RHTO_05569 (RNA binding protein), Rhodotorula toruloides

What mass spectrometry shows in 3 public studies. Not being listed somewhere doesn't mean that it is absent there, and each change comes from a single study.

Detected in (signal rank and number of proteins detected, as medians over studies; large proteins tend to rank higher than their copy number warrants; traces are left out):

- cultured cells  #120 of 2800 (3 studies, 100 to 1700)

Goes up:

- xylose vs glucose as sole carbon source [Rhodotorula toruloides CBS 14 cells grown in batch bioreactor cultures under nitrogen limitation]: 7.1-fold (n=3)
- 120 h stationary phase vs 48 h exponential phase [Rhodotorula toruloides cells grown on xylose in batch bioreactors]: 2.5-fold (n=3)
- 168 h late stationary phase vs 48 h exponential phase [Rhodotorula toruloides cells grown on xylose in batch bioreactors]: 3.1-fold (n=3)